# SPAC23A1.17 SH3 domain-containing protein C23A1.17 in Schizosaccharomyces pombe

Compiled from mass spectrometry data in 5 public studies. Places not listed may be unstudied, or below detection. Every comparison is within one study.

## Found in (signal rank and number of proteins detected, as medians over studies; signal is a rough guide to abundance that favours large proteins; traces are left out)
- cultured cells	#980 of 2400 (3 studies, 570 to 1100)

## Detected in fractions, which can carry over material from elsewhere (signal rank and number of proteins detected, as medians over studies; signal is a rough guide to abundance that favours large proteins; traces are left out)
- cultured cells, culture medium	#160 of 2800 (1 study)

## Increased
- thiamine (5 h, slp1 repression) vs 0 h [fission yeast p41-nmt1:slp1 cells grown in EMM]: 1.6x (n=4)
- phosphate-free medium for 4 h vs before starvation [Schizosaccharomyces pombe whole-cell lysates]: 1.4x
- phosphate-free medium for 8 h vs before starvation [Schizosaccharomyces pombe whole-cell lysates]: 2x
- phosphate-free medium for 12 h vs before starvation [Schizosaccharomyces pombe whole-cell lysates]: 2.5x
- phosphate-free medium for 24 h vs before starvation [Schizosaccharomyces pombe whole-cell lysates]: 3.3x

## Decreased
- phosphate starvation for 12 h vs phosphate-replete medium [culture medium of Schizosaccharomyces pombe cells grown in defined synthetic medium for 12 h]: 1.6x (n=3)